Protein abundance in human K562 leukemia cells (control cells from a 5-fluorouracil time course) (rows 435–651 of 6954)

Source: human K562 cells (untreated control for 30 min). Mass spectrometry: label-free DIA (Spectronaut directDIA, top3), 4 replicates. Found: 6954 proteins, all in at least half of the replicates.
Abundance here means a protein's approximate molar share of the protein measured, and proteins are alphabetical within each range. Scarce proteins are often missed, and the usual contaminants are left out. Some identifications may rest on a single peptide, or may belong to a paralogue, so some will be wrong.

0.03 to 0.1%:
ATP-binding cassette sub-family E member 1 (ABCE1)
ATP-binding cassette sub-family F member 1 (ABCF1)
Very long-chain specific acyl-CoA dehydrogenase, mitochondrial (ACADVL)
THO complex subunit 4 (ALYREF)
Annexin A7 (ANXA7)
Acylamino-acid-releasing enzyme (APEH)
DNA repair nuclease/redox regulator APEX1 (APEX1)
ATP synthase F(1) complex subunit gamma, mitochondrial (ATP5F1C)
ATP synthase F(1) complex subunit delta, mitochondrial (ATP5F1D)
ATP synthase F(0) complex subunit g, mitochondrial (ATP5MG)
ATP synthase peripheral stalk subunit b, mitochondrial (ATP5PB)
ATP synthase peripheral stalk subunit d, mitochondrial (ATP5PD)
ATP synthase peripheral stalk subunit OSCP, mitochondrial (ATP5PO)
Barrier-to-autointegration factor (BANF1)
Branched-chain-amino-acid aminotransferase, cytosolic (BCAT1)
Basigin (BSG)
eIF5-mimic protein 2 (BZW1)
Multifunctional protein CAD (CAD)
Calbindin (CALB1)
Calpain small subunit 1 (CAPNS1)
Caprin-1 (CAPRIN1)
Chromobox protein homolog 3 (CBX3)
Coiled-coil-helix-coiled-coil-helix domain-containing protein 2 (CHCHD2)
Procollagen galactosyltransferase 1 (COLGALT1)
Cytochrome c oxidase subunit 5A, mitochondrial (COX5A)
Dipeptidyl peptidase 1 (CTSC)
Cathepsin D (CTSD)
Cytochrome c (CYCS)
DNA damage-binding protein 1 (DDB1)
Probable ATP-dependent RNA helicase DDX6 (DDX6)
Protein DEK (DEK)
Dihydrolipoyllysine-residue acetyltransferase component of pyruvate dehydrogenase complex, mitochondrial (DLAT)
Deoxyuridine 5'-triphosphate nucleotidohydrolase, mitochondrial (DUT)
116 kDa U5 small nuclear ribonucleoprotein component (EFTUD2)
Eukaryotic translation initiation factor 2 subunit 1 (EIF2S1)
Eukaryotic translation initiation factor 2 subunit 2 (EIF2S2)
Eukaryotic translation initiation factor 2 subunit 3 (EIF2S3)
Eukaryotic translation initiation factor 4H (EIF4H)
Eukaryotic translation initiation factor 6 (EIF6)
Eukaryotic peptide chain release factor subunit 1 (ETF1)
Fatty acid synthase (FASN)
Peptidyl-prolyl cis-trans isomerase FKBP4 (FKBP4)
Filamin-A (FLNA)
Ras GTPase-activating protein-binding protein 1 (G3BP1)
Aspartate aminotransferase, cytoplasmic (GOT1)
GTP-binding protein 4 (GTPBP4)
Hydroxyacyl-coenzyme A dehydrogenase, mitochondrial (HADH)
Hepatoma-derived growth factor (HDGF)
Heterogeneous nuclear ribonucleoprotein A/B (HNRNPAB)
Heterogeneous nuclear ribonucleoprotein R (HNRNPR)
Heterogeneous nuclear ribonucleoprotein U-like protein 2 (HNRNPUL2)
Heat shock protein 105 kDa (HSPH1)
MICOS complex subunit MIC60 (IMMT)
Inositol-3-phosphate synthase 1 (ISYNA1)
KH domain-containing, RNA-binding, signal transduction-associated protein 1 (KHDRBS1)
Kinesin-1 heavy chain (KIF5B)
Cytosol aminopeptidase (LAP3)
Leucine--tRNA ligase, cytoplasmic (LARS1)
Core histone macro-H2A.1 (MACROH2A1)
Microtubule-associated protein 4 (MAP4)
Muscleblind-like protein 1 (MBNL1)
DNA replication licensing factor MCM3 (MCM3)
DNA replication licensing factor MCM5 (MCM5)
DNA replication licensing factor MCM6 (MCM6)
DNA replication licensing factor MCM7 (MCM7)
Microsomal glutathione S-transferase 2 (MGST2)
Proliferation marker protein Ki-67 (MKI67)
C-1-tetrahydrofolate synthase, cytoplasmic (MTHFD1)
Myosin-10 (MYH10)
Myosin regulatory light chain 12B (MYL12B/MYL12A)
Myosin light polypeptide 6 (MYL6)
Nucleosome assembly protein 1-like 1 (NAP1L1)
Nucleosome assembly protein 1-like 4 (NAP1L4)
Nuclear transport factor 2 (NUTF2)
Platelet-activating factor acetylhydrolase IB subunit alpha1 (PAFAH1B3)
Poly [ADP-ribose] polymerase 1 (PARP1)
Protein-L-isoaspartate(D-aspartate) O-methyltransferase (PCMT1)
Phosphoglycerate mutase 1 (PGAM1)
Proteasome maturation protein (POMP)
Peptidyl-prolyl cis-trans isomerase D (PPID)
Peptidyl-prolyl cis-trans isomerase H (PPIH)
Protein arginine N-methyltransferase 5 (PRMT5)
Pre-mRNA-processing factor 19 (PRPF19)
Pre-mRNA-processing-splicing factor 8 (PRPF8)
Phosphoserine aminotransferase (PSAT1)
Proteasome subunit beta type-6 (PSMB6)
26S proteasome non-ATPase regulatory subunit 11 (PSMD11)
26S proteasome non-ATPase regulatory subunit 3 (PSMD3)
26S proteasome non-ATPase regulatory subunit 7 (PSMD7)
Ras-related C3 botulinum toxin substrate 1 (RAC1)
Arginine--tRNA ligase, cytoplasmic (RARS1)
Large ribosomal subunit protein eL19 (RPL19)
Large ribosomal subunit protein uL18 (RPL5)
Dolichyl-diphosphooligosaccharide--protein glycosyltransferase subunit 2 (RPN2)
RuvB-like 1 (RUVBL1)
Small COPII coat GTPase SAR1B (SAR1B)
SAP domain-containing ribonucleoprotein (SARNP)
Ribosome maturation protein SBDS (SBDS)
Succinate dehydrogenase [ubiquinone] iron-sulfur subunit, mitochondrial (SDHB)
Serpin H1 (SERPINH1)
Splicing factor 3B subunit 2 (SF3B2)
Splicing factor 3B subunit 3 (SF3B3)
Neutral amino acid transporter B(0) (SLC1A5)
Small nuclear ribonucleoprotein E (SNRPE)
Translocon-associated protein subunit gamma (SSR3)
Stomatin-like protein 2, mitochondrial (STOML2)
Small ubiquitin-related modifier 3 (SUMO3)
TAR DNA-binding protein 43 (TARDBP)
Talin-1 (TLN1)
DNA topoisomerase 1 (TOP1)
Tubulin alpha-1C chain (TUBA1C)
Tubulin beta-6 chain (TUBB6)
Ubiquitin-associated domain-containing protein 1 (UBAC1)
Ubiquitin-conjugating enzyme E2 D2 (UBE2D2)
Vacuolar protein sorting-associated protein 35 (VPS35)

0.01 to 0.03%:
Apoptotic chromatin condensation inducer in the nucleus (ACIN1)
Actin-related protein 3 (ACTR3)
Aminoacyl tRNA synthase complex-interacting multifunctional protein 1 (AIMP1)
Adenylate kinase isoenzyme 1 (AK1)
Aldo-keto reductase family 1 member C1 (AKR1C1)
Delta-1-pyrroline-5-carboxylate synthase (ALDH18A1)
AP-1 complex subunit beta-1 (AP1B1)
Acid ceramidase (ASAH1)
ATPase family AAA domain-containing protein 3A (ATAD3A)
B-cell receptor-associated protein 31 (BCAP31)
Biliverdin reductase A (BLVRA)
Cyclin-dependent kinase 1 (CDK1)
Anamorsin (CIAPIN1)
Coatomer subunit beta' (COPB2)
Oxygen-dependent coproporphyrinogen-III oxidase, mitochondrial (CPOX)
ATP-dependent RNA helicase DDX1 (DDX1)
ATP-dependent RNA helicase DDX19A (DDX19A)
ATP-dependent RNA helicase DDX39A (DDX39A)
DnaJ homolog subfamily A member 2 (DNAJA2)
Dynamin-2 (DNM2)
Dihydropyrimidinase-related protein 5 (DPYSL5)
Delta(3,5)-Delta(2,4)-dienoyl-CoA isomerase, mitochondrial (ECH1)
Eukaryotic translation elongation factor 1 epsilon-1 (EEF1E1)
Eukaryotic translation initiation factor 3 subunit A (EIF3A)
Eukaryotic translation initiation factor 3 subunit F (EIF3F)
Eukaryotic translation initiation factor 3 subunit I (EIF3I)
Eukaryotic translation initiation factor 3 subunit K (EIF3K)
Eukaryotic translation initiation factor 3 subunit M (EIF3M)
Eukaryotic translation initiation factor 4B (EIF4B)
Eukaryotic translation initiation factor 4 gamma 1 (EIF4G1)
RNA-binding protein EWS (EWSR1)
Peptidyl-prolyl cis-trans isomerase FKBP5 (FKBP5)
Far upstream element-binding protein 3 (FUBP3)
Stalled ribosome sensor GCN1 (GCN1)
Glyoxalase domain-containing protein 4 (GLOD4)
GMP synthase [glutamine-hydrolyzing] (GMPS)
Guanine nucleotide-binding protein G(i) subunit alpha-2 (GNAI2)
Guanine nucleotide-binding protein G(I)/G(S)/G(T) subunit beta-1 (GNB1)
Histone H2A type 2-B (H2AC21)
High mobility group protein B2 (HMGB2)
Heterogeneous nuclear ribonucleoprotein L (HNRNPL)
3-hydroxyacyl-CoA dehydrogenase type-2 (HSD17B10)
Putative heat shock protein HSP 90-alpha A4 (HSP90AA4P)
Insulin-like growth factor 2 mRNA-binding protein 1 (IGF2BP1)
Insulin-like growth factor 2 mRNA-binding protein 3 (IGF2BP3)
U6 snRNA-associated Sm-like protein LSm4 (LSM4)
U6 snRNA-associated Sm-like protein LSm8 (LSM8)
Putative RNA-binding protein Luc7-like 2 (LUC7L2)
Protein mago nashi homolog 2 (MAGOHB)
Microtubule-associated protein 1 light chain 3 beta 2 (MAP1LC3B2/MAP1LC3B)
Microtubule-associated protein RP/EB family member 1 (MAPRE1)
DNA replication licensing factor MCM4 (MCM4)
55 kDa erythrocyte membrane protein (MPP1)
mRNA turnover protein 4 homolog (MRTO4)
Exosome RNA helicase MTR4 (MTREX)
Myosin-9 (MYH9)
N-alpha-acetyltransferase 15, NatA auxiliary subunit (NAA15)
N-acetylneuraminate-9-phosphate synthase (NANS)
RNA cytidine acetyltransferase (NAT10)
Cleavage and polyadenylation specificity factor subunit 5 (NUDT21)
Nuclear pore membrane glycoprotein 210 (NUP210)
Oligosaccharyltransferase complex subunit OSTC (OSTC)
Poly(rC)-binding protein 3 (PCBP3)
28 kDa heat- and acid-stable phosphoprotein (PDAP1)
Prefoldin subunit 2 (PFDN2)
Serine/threonine-protein phosphatase PP1-alpha catalytic subunit (PPP1CA)
U4/U6 small nuclear ribonucleoprotein Prp31 (PRPF31)
Proteasome subunit alpha type-6 (PSMA6)
Proteasome subunit beta type-7 (PSMB7)
26S proteasome regulatory subunit 7 (PSMC2)
26S proteasome regulatory subunit 6B (PSMC4)
26S proteasome non-ATPase regulatory subunit 1 (PSMD1)
Proteasome activator complex subunit 2 (PSME2)
RNA-binding protein Raly (RALY)
RNA-binding protein 39 (RBM39)
RNA-binding protein 8A (RBM8A)
Regulator of chromosome condensation (RCC1)
Oligoribonuclease, mitochondrial (REXO2)
Ribonuclease inhibitor (RNH1)
RNA-binding protein with serine-rich domain 1 (RNPS1)
Leukocyte elastase inhibitor (SERPINB1)
Splicing factor 3B subunit 1 (SF3B1)
Adapter SH3BGRL (SH3BGRL)
S-phase kinase-associated protein 1 (SKP1)
Synaptosomal-associated protein 29 (SNAP29)
U5 small nuclear ribonucleoprotein 200 kDa helicase (SNRNP200)
U2 small nuclear ribonucleoprotein A' (SNRPA1)
U1 small nuclear ribonucleoprotein C (SNRPC)
Signal recognition particle 14 kDa protein (SRP14)
Dolichyl-diphosphooligosaccharide--protein glycosyltransferase subunit STT3A (STT3A)
Translation machinery-associated protein 7 (TMA7)
Thymosin beta-10 (TMSB10)
Transportin-1 (TNPO1)
Mitochondrial import receptor subunit TOM40 homolog (TOMM40)
DNA topoisomerase 2-alpha (TOP2A)
Ubiquitin-conjugating enzyme E2 D3 (UBE2D3)
Cytochrome b-c1 complex subunit 1, mitochondrial (UQCRC1)
Ubiquitin carboxyl-terminal hydrolase 14 (USP14)
Vesicle-associated membrane protein-associated protein A (VAPA)
Prefoldin subunit 3 (VBP1)
Vacuolar protein sorting-associated protein 26A (VPS26A)
14-3-3 protein eta (YWHAH)